## Oryza sativa LOC_Os11g48080 (pyridoxal 5'-phosphate synthase (glutamine hydrolyzing))

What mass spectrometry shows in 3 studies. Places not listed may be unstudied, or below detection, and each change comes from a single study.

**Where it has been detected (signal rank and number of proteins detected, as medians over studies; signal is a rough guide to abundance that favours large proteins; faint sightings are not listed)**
• leaf (Oryza sativa with Magnaporthe oryzae) [rank 360 of 1600 (1 study)]
• anther [rank 480 of 1700 (1 study)]

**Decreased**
• Schizotetranychus oryzae infestation vs control [leaves of greenhouse-grown Oryza sativa cv. Nipponbare plants]: 1.8x (n=3)